== Homo sapiens NPPC (C-type natriuretic peptide) ==

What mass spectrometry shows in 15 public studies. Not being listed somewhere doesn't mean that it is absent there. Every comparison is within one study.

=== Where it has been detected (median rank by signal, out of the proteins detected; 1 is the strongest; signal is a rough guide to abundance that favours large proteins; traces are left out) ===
cerebrospinal fluid — #430 of 920 (13 studies, middle half 320 to 560)

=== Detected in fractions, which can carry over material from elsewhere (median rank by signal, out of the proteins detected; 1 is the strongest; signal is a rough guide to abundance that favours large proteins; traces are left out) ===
cerebrospinal fluid, bead-enriched fraction — #210 of 880 (1 study)
Expi293F cells, extracellular vesicles — #840 of 2900 (1 study)

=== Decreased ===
subarachnoid hemorrhage vs control [cerebrospinal fluid from human patients]: 1.9-fold (n=4)